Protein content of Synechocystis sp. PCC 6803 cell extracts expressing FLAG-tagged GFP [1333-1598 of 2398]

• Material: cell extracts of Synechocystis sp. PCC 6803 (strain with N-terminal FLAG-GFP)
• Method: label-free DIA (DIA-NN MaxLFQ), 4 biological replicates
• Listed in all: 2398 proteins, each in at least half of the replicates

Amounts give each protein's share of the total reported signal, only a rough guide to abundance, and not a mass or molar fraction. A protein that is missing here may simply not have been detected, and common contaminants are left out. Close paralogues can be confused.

• slr2015 – Slr2015 protein; 31 ppm
• slr0445 – Slr0445 protein; 31 ppm
• ccaA – Carbonic anhydrase; 31 ppm
• sll1186 – Sll1186 protein; 30 ppm
• sll1584 – Sll1584 protein; 30 ppm
• sll5079 – Sll5079 protein; 30 ppm
• slr0872 – Slr0872 protein; 30 ppm
• cysH – Phosphoadenosine 5'-phosphosulfate reductase; 30 ppm
• minC – Probable septum site-determining protein MinC; 30 ppm
• bgl – Beta-glucosidase; 30 ppm
• ackA – Acetate kinase; 30 ppm
• preA – Prenyl transferase; 30 ppm
• slr0226 – Slr0226 protein; 30 ppm
• slr0556 – Pyridoxal phosphate homeostasis protein; 30 ppm
• slr2059 – Ferredoxin; 30 ppm
• rfbG – CDP-glucose-4,6-dehydratase; 30 ppm
• slr0402 – dITP/XTP pyrophosphatase; 30 ppm
• thrB – Homoserine kinase; 30 ppm
• slr0361 – Uncharacterized RNA pseudouridine synthase slr0361; 30 ppm
• sll0174 – Sll0174 protein; 29 ppm
• slr1951 – Slr1951 protein; 29 ppm
• slr0401 – Spermidine/putrescine-binding periplasmic protein; 29 ppm
• murB – UDP-N-acetylenolpyruvoylglucosamine reductase; 29 ppm
• slr0454 – Cation or drug efflux system protein; 29 ppm
• rpoD – RNA polymerase sigma factor; 29 ppm
• slr0086 – Slr0086 protein; 29 ppm
• pstS – Phosphate-binding protein; 29 ppm
• slr1816 – Slr1816 protein; 29 ppm
• glpD – Glycerol-3-phosphate dehydrogenase; 29 ppm
• sll1950 – Sll1950 protein; 29 ppm
• sll7066 – DUF324 domain-containing protein; 29 ppm
• nadB – L-aspartate oxidase; 29 ppm
• slr0317 – Slr0317 protein; 29 ppm
• slr0948 – Slr0948 protein; 29 ppm
• slr0251 – ABC transporter; 29 ppm
• slr1915 – Slr1915 protein; 29 ppm
• sll1469 – Sll1469 protein; 29 ppm
• sll1524 – Sll1524 protein; 29 ppm
• slr1236 – Slr1236 protein; 29 ppm
• sll1897 – Sll1897 protein; 29 ppm, found in 3 of 4
• msrA2 – Peptide methionine sulfoxide reductase MsrA 2; 29 ppm
• ggt – Glutathione hydrolase proenzyme; 29 ppm
• sll1318 – Sll1318 protein; 28 ppm
• slr5088 – Slr5088 protein; 28 ppm
• glcE – Glycolate oxidase subunit GlcE; 28 ppm
• slr0250 – Slr0250 protein; 28 ppm
• sll1455 – Sll1455 protein; 28 ppm
• slr0351 – Slr0351 protein; 28 ppm
• bioD – ATP-dependent dethiobiotin synthetase BioD; 28 ppm
• uvrA – UvrABC system protein A; 28 ppm
• ycf38 – Transport permease protein; 28 ppm
• hisH – Imidazole glycerol phosphate synthase subunit HisH; 28 ppm
• mnmE – tRNA modification GTPase MnmE; 28 ppm
• sll0685 – Sll0685 protein; 28 ppm
• sll1025 – Sll1025 protein; 28 ppm
• lacF – Lactose transport system permease protein LacF; 27 ppm
• slr1414 – histidine kinase; 27 ppm
• sll1489 – Sll1489 protein; 27 ppm
• slr1383 – Slr1383 protein; 27 ppm
• cph2 – Phytochrome-like protein cph2; 27 ppm
• sll0418 – 2-methyl-6-phytyl-1,4-hydroquinone methyltransferase; 27 ppm
• slr1692 – Slr1692 protein; 27 ppm
• coaBC – Coenzyme A biosynthesis bifunctional protein CoaBC; 27 ppm
• cyp120 – Putative cytochrome P450 120; 27 ppm
• slr1603 – Slr1603 protein; 27 ppm
• panC/cmk – Bifunctional pantoate ligase/cytidylate kinase; 27 ppm
• sll1660 – Sll1660 protein; 27 ppm
• aroQ – 3-dehydroquinate dehydratase; 27 ppm
• sll1940 – Sll1940 protein; 27 ppm
• slr0865 – Slr0865 protein; 27 ppm
• sll1399 – Sll1399 protein; 27 ppm
• ribD – Riboflavin biosynthesis protein RibD; 27 ppm
• gloB – Hydroxyacylglutathione hydrolase; 27 ppm
• sll0912 – ABC transporter; 27 ppm
• slr1753 – Slr1753 protein; 27 ppm
• nadC – Probable nicotinate-nucleotide pyrophosphorylase [carboxylating]; 27 ppm
• sll1949 – Sll1949 protein; 27 ppm
• panB – 3-methyl-2-oxobutanoate hydroxymethyltransferase; 27 ppm
• slr1501 – Slr1501 protein; 27 ppm
• sll1121 – DNA 3'-5' helicase; 27 ppm
• crtX – Zeaxanthin glucosyl transferase; 26 ppm
• slr6013 – Slr6013 protein; 26 ppm
• slr1507 – Slr1507 protein; 26 ppm
• sll1927 – ABC transporter; 26 ppm
• sll1272 – Sll1272 protein; 26 ppm
• glcD – Glycolate oxidase subunit GlcD; 26 ppm
• sll0647 – Sll0647 protein; 26 ppm
• slr6015 – Slr6015 protein; 26 ppm
• slr0613 – Slr0613 protein; 26 ppm
• slr0016 – Slr0016 protein; 26 ppm
• slr0955 – Uncharacterized tRNA/rRNA methyltransferase slr0955; 26 ppm
• ggtA – Osmoprotective compounds uptake ATP-binding protein GgtA; 26 ppm
• sll1242 – Uncharacterized methyltransferase sll1242; 26 ppm
• cofH – 5-amino-6-(D-ribitylamino)uracil--L-tyrosine 4-hydroxyphenyl transferase; 26 ppm
• sll1253 – A-adding tRNA nucleotidyltransferase; 26 ppm
• sll0284 – Sll0284 protein; 26 ppm
• sll0640 – Uncharacterized transporter sll0640; 26 ppm
• ureF – Urease accessory protein UreF; 26 ppm
• sll1906 – 44.5 kD bacteriochlorophyll synthase subunit; 26 ppm
• lipA1 – Lipoyl synthase 1; 26 ppm
• rnz – Ribonuclease Z; 26 ppm
• slr1870 – Slr1870 protein; 26 ppm
• slr1419 – Uncharacterized SufE-like protein slr1419; 26 ppm
• slr6095 – site-specific DNA-methyltransferase (adenine-specific); 26 ppm
• slr0418 – Slr0418 protein; 26 ppm
• ank – Erythroid ankyrin; 26 ppm
• slr1588 – Regulatory components of sensory transduction system; 26 ppm
• slr1571 – Slr1571 protein; 26 ppm
• slr0864 – ABC transporter; 26 ppm
• slr1234 – Uncharacterized HIT-like protein slr1234; 26 ppm
• hemJ – Protoporphyrinogen IX oxidase; 26 ppm
• sll2009 – Processing protease; 26 ppm
• slr1429 – Slr1429 protein; 26 ppm
• slr0229 – Uncharacterized oxidoreductase slr0229; 25 ppm
• sll1020 – Sll1020 protein; 25 ppm
• slr0625 – Slr0625 protein; 25 ppm
• slr0889 – Uncharacterized protein slr0889; 25 ppm
• rlmN – Probable dual-specificity RNA methyltransferase RlmN; 25 ppm
• slr1035 – Slr1035 protein; 25 ppm
• sll0195 – ATP-dependent proteinase BsgA; 25 ppm
• slr0697 – Slr0697 protein; 25 ppm
• llaI.2 – LlaI.2 protein; 25 ppm
• slr0734 – Slr0734 protein; 25 ppm
• slr1041 – PatA subfamily; 25 ppm
• nplT – Neopullulanase; 25 ppm
• slr0885 – Slr0885 protein; 25 ppm
• slr0565 – Slr0565 protein; 25 ppm
• slr0110 – Slr0110 protein; 25 ppm
• murA – UDP-N-acetylglucosamine 1-carboxyvinyltransferase; 25 ppm
• tmk – Thymidylate kinase; 25 ppm
• slr1699 – Slr1699 protein; 25 ppm
• sll1092 – Sll1092 protein; 25 ppm
• sll0441 – Sll0441 protein; 25 ppm
• slr0682 – Histidinol dehydrogenase homolog; 25 ppm
• sll0198 – Sll0198 protein; 25 ppm
• sll0325 – Sll0325 protein; 25 ppm
• sigC – Probable RNA polymerase sigma-C factor; 25 ppm
• recJ – Single-stranded-DNA-specific exonuclease RecJ; 25 ppm
• sll1041 – ABC transporter; 25 ppm
• sll1387 – Sll1387 protein; 24 ppm
• slr1813 – Slr1813 protein; 24 ppm
• slr1670 – Slr1670 protein; 24 ppm
• sll1229 – histidine kinase; 24 ppm
• ssl6023 – Ssl6023 protein; 24 ppm
• slr1673 – Uncharacterized tRNA/rRNA methyltransferase slr1673; 24 ppm
• sll0862 – Sll0862 protein; 24 ppm
• slr0882 – Slr0882 protein; 24 ppm
• sll0253 – Sll0253 protein; 24 ppm
• sll1429 – Sll1429 protein; 24 ppm
• sll0034 – Sll0034 protein; 24 ppm
• sll0925 – Uncharacterized protein sll0925; 24 ppm
• desC – sn-1 stearoyl-lipid 9-desaturase; 24 ppm
• ureG – Urease accessory protein UreG; 24 ppm
• slr0634 – Slr0634 protein; 24 ppm
• slr1114 – Slr1114 protein; 24 ppm
• slr1762 – Slr1762 protein; 24 ppm
• sll0071 – Sll0071 protein; 24 ppm
• kaiC2 – Circadian clock protein KaiC2; 24 ppm
• hofG – General secretion pathway protein G; 24 ppm
• slr0740 – Slr0740 protein; 24 ppm
• mrcA – peptidoglycan glycosyltransferase; 24 ppm
• slr0656 – Slr0656 protein; 24 ppm
• rbcX – RuBisCO chaperone RbcX; 24 ppm
• slr0596 – Creatinine amidohydrolase; 23 ppm
• slr0580 – Slr0580 protein; 23 ppm
• sll0911 – Sll0911 protein; 23 ppm
• sll0498 – Sll0498 protein; 23 ppm
• slr0064 – Putative RNA methyltransferase slr0064; 23 ppm
• ccsB – Cytochrome c biogenesis protein CcsB; 23 ppm
• secF – Protein translocase subunit SecF; 23 ppm
• sll1541 – Apocarotenoid-15,15'-oxygenase; 23 ppm
• ssr2554 – Ssr2554 protein; 23 ppm
• slr1384 – Slr1384 protein; 23 ppm
• mutT – Mutator MutT protein; 23 ppm
• slr0699 – Slr0699 protein; 23 ppm
• ssl3549 – Ssl3549 protein; 23 ppm
• ggtB – Osmoprotective compounds-binding protein GgtB; 23 ppm
• sll0499 – Sll0499 protein; 23 ppm
• sll1291 – PatA subfamily; 23 ppm
• slr6100 – Slr6100 protein; 23 ppm
• slr5023 – Slr5023 protein; 23 ppm
• slr0545 – Auxin-induced protein; 23 ppm
• slr0236 – Slr0236 protein; 23 ppm
• polA – DNA polymerase I; 23 ppm
• slr0771 – Slr0771 protein; 23 ppm
• slr1235 – Slr1235 protein; 23 ppm
• ndhB – NAD(P)H-quinone oxidoreductase subunit 2; 23 ppm, found in 3 of 4
• slr1760 – Regulatory components of sensory transduction system; 23 ppm
• slr6014 – Slr6014 protein; 23 ppm
• slr2046 – Fat protein; 23 ppm
• gspF – General secretion pathway protein F; 23 ppm
• slr0378 – 7-beta-(4-carbaxybutanamido)cephalosporanic acid acylase; 23 ppm
• slr8016 – Plasmid partitioning protein; 23 ppm
• sll0514 – Uncharacterized protein sll0514; 23 ppm
• dspA – Drug sensory protein A; 23 ppm
• spoIID – Sporulation protein SpoIID; 23 ppm
• pdxA – 4-hydroxythreonine-4-phosphate dehydrogenase; 22 ppm
• pfkA2 – ATP-dependent 6-phosphofructokinase 2; 22 ppm
• slr1901 – ABC transporter; 22 ppm
• lmbP – LmbP protein; 22 ppm
• slr0267 – Ribosome biogenesis GTPase A; 22 ppm
• icfA – carbonic anhydrase; 22 ppm
• slr0630 – Slr0630 protein; 22 ppm
• sll8004 – Sll8004 protein; 22 ppm
• sll0400 – Uncharacterized protein sll0400; 22 ppm
• ribC – Riboflavin synthase alpha chain; 22 ppm
• slr1116 – Slr1116 protein; 22 ppm
• slr0207 – gluconokinase; 22 ppm
• slr1724 – Slr1724 protein; 22 ppm
• sll0563 – Sll0563 protein; 22 ppm
• cmpR – HTH-type transcriptional activator CmpR; 22 ppm
• sll0649 – OmpR subfamily; 22 ppm
• slr1533 – Slr1533 protein; 22 ppm
• sll0938 – Aspartate transaminase; 22 ppm
• slr0184 – Slr0184 protein; 22 ppm
• gatD – Lipid II isoglutaminyl synthase (glutamine-hydrolyzing) subunit GatD; 22 ppm
• sll1107 – Sll1107 protein; 22 ppm
• sll1123 – Sll1123 protein; 21 ppm
• slr1570 – Slr1570 protein; 21 ppm
• hoxY – Hydrogenase small subunit; 21 ppm
• sll0509 – Ap-4-A phosphorylase II; 21 ppm
• mltA – peptidoglycan lytic exotransglycosylase; 21 ppm
• slr0487 – Slr0487 protein; 21 ppm
• sll5081 – Sll5081 protein; 21 ppm
• mnmA – tRNA-specific 2-thiouridylase MnmA; 21 ppm
• slr1618 – Slr1618 protein; 21 ppm
• rsmH – Ribosomal RNA small subunit methyltransferase H; 21 ppm
• aroK – Shikimate kinase; 21 ppm
• sll8001 – Sll8001 protein; 21 ppm
• pacS – Probable copper-transporting ATPase PacS; 21 ppm
• slr1196 – Slr1196 protein; 21 ppm
• cydA – Cytochrome oxidase d subunit I; 21 ppm
• slr1039 – Slr1039 protein; 21 ppm
• slr0458 – Slr0458 protein; 21 ppm
• gumB – GumB protein; 21 ppm
• ssl0511 – Ssl0511 protein; 21 ppm
• sll1366 – Helicase of the snf2/rad54 family; 21 ppm
• sll1017 – Putative ammonium transporter sll1017; 21 ppm
• corA – Magnesium transport protein CorA; 21 ppm
• slr0920 – Slr0920 protein; 21 ppm
• slr7023 – Slr7023 protein; 21 ppm
• slr0589 – Slr0589 protein; 21 ppm
• slr1818 – Slr1818 protein; 21 ppm
• slr1552 – Slr1552 protein; 21 ppm
• ssl5113 – Uncharacterized protein; 21 ppm
• sll1138 – Sll1138 protein; 21 ppm
• sll1708 – NarL subfamily; 20 ppm
• ddh – 2-hydroxyaciddehydrogenase; 20 ppm
• obg – GTPase Obg; 20 ppm
• moaC/mobA – Molybdenum cofactor biosynthesis bifunctional protein; 20 ppm
• miaB – tRNA-2-methylthio-N(6)-dimethylallyladenosine synthase; 20 ppm
• dnaE-N – DNA polymerase III subunit alpha; 20 ppm
• slr0325 – Slr0325 protein; 20 ppm
• sll1084 – Sll1084 protein; 20 ppm
• slr1579 – Slr1579 protein; 20 ppm
• hslO – 33 kDa chaperonin; 20 ppm
• slr1577 – Slr1577 protein; 20 ppm
• sll1512 – Uncharacterized HTH-type transcriptional regulator sll1512; 20 ppm
• slr1821 – Putative zinc metalloprotease slr1821; 20 ppm
• sll1652 – Sll1652 protein; 20 ppm
• sll0639 – Sll0639 protein; 20 ppm
• slr2100 – Regulatory components of sensory transduction system; 20 ppm
• ssl0461 – Uncharacterized protein ssl0461; 20 ppm
• pth – Peptidyl-tRNA hydrolase; 20 ppm
• ctaD – Cytochrome c oxidase subunit I; 20 ppm
• slr1169 – Slr1169 protein; 20 ppm